== Bacteroides thetaiotaomicron BT_3465 (Two-component system sensor histidine kinase/response regulator, hybrid (One-component system)) ==

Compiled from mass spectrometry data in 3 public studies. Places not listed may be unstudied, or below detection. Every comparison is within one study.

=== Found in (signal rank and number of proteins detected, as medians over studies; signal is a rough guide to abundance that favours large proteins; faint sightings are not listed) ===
- cultured cells: #1200 of 2000 (1 study)
- cultured cells (Bacteroides thetaiotaomicron with Agathobacter rectalis): #1300 of 2000 (1 study)

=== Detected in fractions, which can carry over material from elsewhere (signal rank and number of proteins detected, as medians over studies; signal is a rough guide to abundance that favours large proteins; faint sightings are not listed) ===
- cultured cells, membranes: #730 of 3200 (1 study)

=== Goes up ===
- egg-white protein vs glucose as sole carbon source [Bacteroides thetaiotaomicron VPI-5482 cultures in minimal medium]: 2.8× (n=3)
- soy protein vs glucose as sole carbon source [Bacteroides thetaiotaomicron VPI-5482 cultures in minimal medium]: 2.6× (n=3)